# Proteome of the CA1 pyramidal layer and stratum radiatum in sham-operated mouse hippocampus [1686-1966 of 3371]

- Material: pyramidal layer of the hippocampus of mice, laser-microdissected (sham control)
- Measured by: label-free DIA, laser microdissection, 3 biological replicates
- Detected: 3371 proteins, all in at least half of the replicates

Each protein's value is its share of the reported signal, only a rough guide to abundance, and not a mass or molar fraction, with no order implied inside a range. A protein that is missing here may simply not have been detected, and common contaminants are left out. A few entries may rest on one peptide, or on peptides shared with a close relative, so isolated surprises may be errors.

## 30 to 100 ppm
Abcb8 (Mitochondrial potassium channel ATP-binding subunit); Abcf1 (ATP-binding cassette sub-family F member 1); Acaa2 (3-ketoacyl-CoA thiolase, mitochondrial); Acadm (Medium-chain specific acyl-CoA dehydrogenase, mitochondrial); Acadsb (Short/branched chain specific acyl-CoA dehydrogenase, mitochondrial); Acap2 (Arf-GAP with coiled-coil, ANK repeat and PH domain-containing protein 2); Acot2 (Acyl-coenzyme A thioesterase 2, mitochondrial); Acot9 (Acyl-coenzyme A thioesterase 9, mitochondrial); Actl6b (Actin-like protein 6B); Adap2 (Arf-GAP with dual PH domain-containing protein 2); Adgrb3 (Adhesion G protein-coupled receptor B3); Adgrl1 (Adhesion G protein-coupled receptor L1).
Adgrl3 (Adhesion G protein-coupled receptor L3); Adh5 (Alcohol dehydrogenase class-3); Adk (Adenosine kinase); Ak2 (Adenylate kinase 2, mitochondrial); Akr1e2 (1,5-anhydro-D-fructose reductase); Amer2 (APC membrane recruitment protein 2); Ankrd63 (Ankyrin repeat domain-containing protein 63); Anxa3 (Annexin A3); Ap3m2 (AP-3 complex subunit mu-2); Aplp2 (Amyloid beta precursor like protein 2); Arhgef7 (Rho guanine nucleotide exchange factor 7); Armc10 (Armadillo repeat-containing protein 10).
Armt1 (Damage-control phosphatase ARMT1); Asah1 (Acid ceramidase); Atad1 (Outer mitochondrial transmembrane helix translocase); Atad3a (ATPase family AAA domain-containing protein 3A); Atg3 (Ubiquitin-like-conjugating enzyme ATG3); Atl2 (Atlastin-2); Atxn10 (Ataxin-10); Atxn2l (Ataxin-2-like protein); Bcl11b (B-cell lymphoma/leukemia 11B); Begain (Brain-enriched guanylate kinase-associated protein); Blvra (Biliverdin reductase A); Bphl (Serine hydrolase BPHL).
Brinp1 (BMP/retinoic acid-inducible neural-specific protein 1); Ca7 (Carbonic anhydrase 7); Cacna1a (Voltage-dependent P/Q-type calcium channel subunit alpha-1A); Camk2d (Calcium/calmodulin-dependent protein kinase type II subunit delta); Camk4 (Calcium/calmodulin-dependent protein kinase type IV); Capn1 (Calpain-1 catalytic subunit); Ccdc124 (Coiled-coil domain-containing protein 124); Ccdc127 (Coiled-coil domain-containing protein 127); Cdk14 (Cyclin-dependent kinase 14); Cdk5 (Cyclin-dependent kinase 5); Celf4 (CUGBP Elav-like family member 4); Cep170b (Centrosomal protein of 170 kDa protein B).
Chgb (Secretogranin-1); Chmp2a (Charged multivesicular body protein 2a); Chmp2b (Charged multivesicular body protein 2b); Chmp6 (Charged multivesicular body protein 6); Cisd1 (CDGSH iron-sulfur domain-containing protein 1); Ckap4 (Cytoskeleton-associated protein 4); Ckap5 (Cytoskeleton-associated protein 5); Clint1 (Clathrin interactor 1); Clip1 (CAP-Gly domain-containing linker protein 1); Clpp (ATP-dependent Clp protease proteolytic subunit, mitochondrial); Cnot1 (CCR4-NOT transcription complex subunit 1); Col4a2 (Collagen alpha-2(IV) chain).
Commd2 (COMM domain-containing protein 2); Cops2 (COP9 signalosome complex subunit 2); Cops5 (COP9 signalosome complex subunit 5); Coq9 (Ubiquinone biosynthesis protein COQ9, mitochondrial); Cox5a (Cytochrome c oxidase subunit 5A, mitochondrial); Crtc1 (CREB-regulated transcription coactivator 1); Ctsz (Cathepsin Z); Cyth2 (Cytohesin-2); Dazap1 (DAZ-associated protein 1); Dbt (Lipoamide acyltransferase component of branched-chain alpha-keto acid dehydrogenase complex, mitochondrial); Dhx29 (ATP-dependent RNA helicase DHX29); Dip2b (Disco-interacting protein 2 homolog B).
Dlgap4 (Disks large-associated protein 4); Dnaja1 (DnaJ homolog subfamily A member 1); Dnajc7 (DnaJ homolog subfamily C member 7); Dock3 (Dedicator of cytokinesis protein 3); Dock9 (Dedicator of cytokinesis protein 9); Dpp3 (Dipeptidyl peptidase 3); Drg2 (Developmentally-regulated GTP-binding protein 2); Dusp3 (Dual specificity protein phosphatase 3); Echdc1 (Ethylmalonyl-CoA decarboxylase); Ecpas (Proteasome adapter and scaffold protein ECM29); Eif3j1/Eif3j2 (Eukaryotic translation initiation factor 3 subunit J-A); Eif5 (Eukaryotic translation initiation factor 5).
Eif5b (Eukaryotic translation initiation factor 5B); Eipr1 (EARP and GARP complex-interacting protein 1); Emc7 (Endoplasmic reticulum membrane protein complex subunit 7); Enoph1 (Enolase-phosphatase E1); Ephx2 (Bifunctional epoxide hydrolase 2); Eps15l1 (Epidermal growth factor receptor substrate 15-like 1); Erlin2 (Erlin-2); Etf1 (Eukaryotic peptide chain release factor subunit 1); Exoc1 (Exocyst complex component 1); Exoc5 (Exocyst complex component 5); Exoc6b (Exocyst complex component 6B); Fbxo41 (F-box only protein 41).
Fbxo6 (F-box only protein 6); Fkbp4 (Peptidyl-prolyl cis-trans isomerase FKBP4); G6pdx (Glucose-6-phosphate 1-dehydrogenase X); Gabra5 (Gamma-aminobutyric acid receptor subunit alpha-5); Gabrb2 (Gamma-aminobutyric acid receptor subunit beta-2); Gabrb3 (Gamma-aminobutyric acid receptor subunit beta-3); Gart (Trifunctional purine biosynthetic protein adenosine-3); Gas7 (Growth arrest-specific protein 7); Gclc (Glutamate--cysteine ligase catalytic subunit); Gdap1 (Ganglioside-induced differentiation-associated protein 1); Gfod1 (Glucose-fructose oxidoreductase domain-containing protein 1); Ggps1 (Geranylgeranyl pyrophosphate synthase).
Glg1 (Golgi apparatus protein 1); Gna13 (Guanine nucleotide-binding protein subunit alpha-13); GOLGA7B (Golgin subfamily A member 7B); Gorasp2 (Golgi reassembly-stacking protein 2); Gpt2 (Alanine aminotransferase 2); Gspt1 (Eukaryotic peptide chain release factor GTP-binding subunit ERF3A); Hdac2 (Histone deacetylase 2); Hdlbp (Vigilin); Hgs (Hepatocyte growth factor-regulated tyrosine kinase substrate); Hibadh (3-hydroxyisobutyrate dehydrogenase, mitochondrial); Hnmt (Histamine N-methyltransferase); Hopx (Homeodomain-only protein).
Hsd17b8 ((3R)-3-hydroxyacyl-CoA dehydrogenase); Hspbp1 (Hsp70-binding protein 1); Hycc2 (Hyccin 2); Ist1 (IST1 homolog); Itsn1 (Intersectin-1); Jam3 (Junctional adhesion molecule C); Jph4 (Junctophilin-4); Kcna1 (Potassium voltage-gated channel subfamily A member 1); Kctd16 (BTB/POZ domain-containing protein KCTD16); Khdrbs3 (KH domain-containing, RNA-binding, signal transduction-associated protein 3); Kiaa0513 (Uncharacterized protein KIAA0513); Kifbp (KIF-binding protein).
Klc1 (Kinesin light chain 1); Kpna3 (Importin subunit alpha-4); Ksr1 (Kinase suppressor of Ras 1); Lap3 (Cytosol aminopeptidase); Lgals1 (Galectin-1); Lman1 (Protein ERGIC-53); Lnpk (Endoplasmic reticulum junction formation protein lunapark); Lonp1 (Lon protease homolog, mitochondrial); Lrrc4b (Leucine-rich repeat-containing protein 4B); Lypla1 (Acyl-protein thioesterase 1); Lysmd2 (LysM and putative peptidoglycan-binding domain-containing protein 2); Magoh (Protein mago nashi homolog).
Map7 (Ensconsin); Mapk9 (Mitogen-activated protein kinase 9); Mark2 (Serine/threonine-protein kinase MARK2); Mark3 (MAP/microtubule affinity-regulating kinase 3); Mark4 (MAP/microtubule affinity-regulating kinase 4); Mecr (Enoyl-[acyl-carrier-protein] reductase, mitochondrial); Mfn2 (Mitofusin-2); Mri1 (Methylthioribose-1-phosphate isomerase); Mrps24 (Small ribosomal subunit protein uS3m); Mtmr9 (Myotubularin-related protein 9); Mtpn (Myotrophin); Naa15 (N-alpha-acetyltransferase 15, NatA auxiliary subunit).
Nap1l1 (Nucleosome assembly protein 1-like 1); Naxd (ATP-dependent (S)-NAD(P)H-hydrate dehydratase); Ncam2 (Neural cell adhesion molecule 2); Ncs1 (Neuronal calcium sensor 1); Nefh (Neurofilament heavy polypeptide); Nfu1 (NFU1 iron-sulfur cluster scaffold homolog, mitochondrial); Nit1 (Deaminated glutathione amidase); Nova1 (RNA-binding protein Nova-1); Nudt2 (Bis(5'-nucleosyl)-tetraphosphatase [asymmetrical]); Nwd2 (NACHT and WD repeat domain-containing protein 2); Pakap (PALM2-AKAP2 fusion protein); Pcbd2 (Pterin-4-alpha-carbinolamine dehydratase 2).
Pcyox1 (Prenylcysteine oxidase 1); Pdcd6 (Programmed cell death protein 6); Pde1b (Dual specificity calcium/calmodulin-dependent 3',5'-cyclic nucleotide phosphodiesterase 1B); Pdk1 ([Pyruvate dehydrogenase (acetyl-transferring)] kinase isozyme 1, mitochondrial); Pdk2 ([Pyruvate dehydrogenase (acetyl-transferring)] kinase isozyme 2, mitochondrial); Pfdn1 (Prefoldin subunit 1); Pgam2 (Phosphoglycerate mutase 2); Pgd (6-phosphogluconate dehydrogenase, decarboxylating); Phpt1 (14 kDa phosphohistidine phosphatase); Picalm (Phosphatidylinositol-binding clathrin assembly protein); Pitpnm2 (Membrane-associated phosphatidylinositol transfer protein 2); Plaa (Phospholipase A-2-activating protein).
Plcg1 (1-phosphatidylinositol 4,5-bisphosphate phosphodiesterase gamma-1); Plekha1 (Pleckstrin homology domain-containing family A member 1); Pnkd (Probable thioesterase PNKD); Ppa2 (Inorganic pyrophosphatase 2, mitochondrial); Ppp2r2d (Serine/threonine-protein phosphatase 2A 55 kDa regulatory subunit B delta isoform); Ppp5c (Serine/threonine-protein phosphatase 5); Ppp6c (Serine/threonine-protein phosphatase 6 catalytic subunit); Preb (Guanine nucleotide-exchange factor SEC12); Prkar2b (cAMP-dependent protein kinase type II-beta regulatory subunit); Prmt1 (Protein arginine N-methyltransferase 1); Prpf40a (Pre-mRNA-processing factor 40 homolog A); Prpf8 (Pre-mRNA-processing-splicing factor 8).
Prune1 (Exopolyphosphatase PRUNE1); Prxl2a (Peroxiredoxin-like 2A); Psmd4 (26S proteasome non-ATPase regulatory subunit 4); Psmd7 (26S proteasome non-ATPase regulatory subunit 7); Ptma (Prothymosin alpha); Ptprd (Receptor-type tyrosine-protein phosphatase delta); Ptrhd1 (Putative peptidyl-tRNA hydrolase PTRHD1); Pycr3 (Pyrroline-5-carboxylate reductase 3); Qki (KH domain-containing RNA-binding protein QKI); Rab39b (Ras-related protein Rab-39B); Rab9a (Ras-related protein Rab-9A); Ralyl (RNA-binding Raly-like protein).
Rapgef4 (Rap guanine nucleotide exchange factor 4); Rasgrp1 (RAS guanyl-releasing protein 1); Rbm8a (RNA-binding protein 8A); Relch (RAB11-binding protein RELCH); Rimoc1 (RAB7A-interacting MON1-CCZ1 complex subunit 1); Rlbp1 (Retinaldehyde-binding protein 1); Rnpep (Aminopeptidase B); Rpl19 (Large ribosomal subunit protein eL19); Rpl32 (Large ribosomal subunit protein eL32); RtcA (RNA 3'-terminal phosphate cyclase); Ruvbl1 (RuvB-like 1); S100b (Protein S100-B).
Sarm1 (NAD(+) hydrolase SARM1); Scamp1 (Secretory carrier-associated membrane protein 1); Scn2b (Sodium channel regulatory subunit beta-2); Scrn3 (Secernin-3); Sec61b (Protein transport protein Sec61 subunit beta); Selenom (Selenoprotein M); Septin2 (Septin-2); Serpinb6 (Serpin B6); Sf3a1 (Splicing factor 3A subunit 1); Sf3a2 (Splicing factor 3A subunit 2); Sgtb (Small glutamine-rich tetratricopeptide repeat-containing protein beta); Sh3gl1 (Endophilin-A2).
Sipa1l3 (Signal-induced proliferation-associated 1-like protein 3); Sirt2 (NAD-dependent protein deacetylase sirtuin-2); Slc24a4 (Sodium/potassium/calcium exchanger 4); Slc25a1 (Tricarboxylate transport protein, mitochondrial); Slc25a18 (Mitochondrial glutamate carrier 2); Slc25a23 (Mitochondrial adenyl nucleotide antiporter SLC25A23); Slc38a3 (Sodium-coupled neutral amino acid transporter 3); Slc4a10 (Sodium-driven chloride bicarbonate exchanger); Slc4a4 (Electrogenic sodium bicarbonate cotransporter 1); Slitrk5 (SLIT and NTRK-like protein 5); Snx4 (Sorting nexin-4); Srpk2 (SRSF protein kinase 2).
Ssb (Lupus La protein homolog); Ssbp1 (Single-stranded DNA-binding protein, mitochondrial); Strn (Striatin); Stx6 (Syntaxin-6); Sult4a1 (Sulfotransferase 4A1); Tbc1d17 (TBC1 domain family member 17); Tbca (Tubulin-specific chaperone A); Tbcd (Tubulin-specific chaperone D); Them4 (Acyl-coenzyme A thioesterase THEM4); Timm10b (Mitochondrial import inner membrane translocase subunit Tim10 B); Timm29 (Mitochondrial import inner membrane translocase subunit Tim29); Tln1 (Talin-1).
Tm9sf2 (Transmembrane 9 superfamily member 2); Tm9sf4 (Transmembrane 9 superfamily member 4); Tmed2 (Transmembrane emp24 domain-containing protein 2); Tmem258 (Dolichyl-diphosphooligosaccharide--protein glycosyltransferase subunit TMEM258); Tmpo (Lamina-associated polypeptide 2, isoforms beta/delta/epsilon/gamma); Tmx3 (Protein disulfide-isomerase TMX3); Tnks1bp1 (182 kDa tankyrase-1-binding protein); Tnpo2 (Transportin-2); Tra2a (Transformer-2 protein homolog alpha); Trappc4 (Trafficking protein particle complex subunit 4); Trappc6b (Trafficking protein particle complex subunit 6B); Tsn (Translin).
Tst (Thiosulfate sulfurtransferase); Ttc7b (Tetratricopeptide repeat protein 7B); Ttc9b (Tetratricopeptide repeat protein 9B); Ttr (Transthyretin); Tubg1 (Tubulin gamma-1 chain); Txndc17 (Thioredoxin domain-containing protein 17); Uba5 (Ubiquitin-like modifier-activating enzyme 5); Upf1 (Regulator of nonsense transcripts 1); Usp14 (Ubiquitin carboxyl-terminal hydrolase 14); Usp7 (Ubiquitin carboxyl-terminal hydrolase 7); Vamp7 (Vesicle-associated membrane protein 7); Vps25 (Vacuolar protein-sorting-associated protein 25).
Vps45 (Vacuolar protein sorting-associated protein 45); Wars1 (Tryptophan--tRNA ligase, cytoplasmic); Wdr54 (WD repeat-containing protein 54); Xpo1 (Exportin-1); Zc2hc1a (Zinc finger C2HC domain-containing protein 1A).